Title: Sus scrofa NDUFC1 – Sus scrofa NADH dehydrogenase (ubiquinone) 1, subcomplex unknown, 1, 6kDa (NDUFC1), nuclear gene encoding mitochondrial protein, mRNA. [ENSSSCP00000009673]

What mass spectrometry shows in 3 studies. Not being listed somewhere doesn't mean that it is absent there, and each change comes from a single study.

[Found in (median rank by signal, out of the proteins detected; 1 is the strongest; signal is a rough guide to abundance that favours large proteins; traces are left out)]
* right atrium [rank 1000 of 5200 (1 study)]
* left atrium [rank 1100 of 5200 (1 study)]
* right ventricle [rank 1300 of 5000 (1 study)]
* left ventricle [rank 1700 of 5000 (1 study)]
* longissimus dorsi muscle [rank 2400 of 5100 (1 study)]
* pancreatic ductal organoids [rank 3600 of 8300 (1 study)]